== Glycine cleavage system H protein (LOC101244882) in Solanum lycopersicum [A0A3Q7GUA2] ==

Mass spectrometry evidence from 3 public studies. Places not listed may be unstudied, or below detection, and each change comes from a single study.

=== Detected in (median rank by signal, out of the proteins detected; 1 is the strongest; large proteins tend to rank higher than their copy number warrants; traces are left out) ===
- leaf  rank 560 of 2100 (1 study)
- stamen  rank 1300 of 2100 (1 study)

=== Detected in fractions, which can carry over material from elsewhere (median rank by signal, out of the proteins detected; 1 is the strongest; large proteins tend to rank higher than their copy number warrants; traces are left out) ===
- leaf, apoplast  rank 160 of 520 (1 study)